Title: pgk – Phosphoglycerate kinase, Proteus mirabilis

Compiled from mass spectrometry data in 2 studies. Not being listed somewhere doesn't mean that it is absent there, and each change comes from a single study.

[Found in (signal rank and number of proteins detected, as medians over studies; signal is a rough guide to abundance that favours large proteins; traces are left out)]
• biofilm (Proteus mirabilis with Escherichia coli with Enterococcus faecalis) [rank 21 of 5700 (1 study)]
• biofilm (Proteus mirabilis with Escherichia coli) [rank 21 of 5300 (1 study)]
• cultured cells [rank 12 of 1700 (1 study)]
• biofilm (Proteus mirabilis with Enterococcus faecalis) [rank 21 of 5000 (1 study)]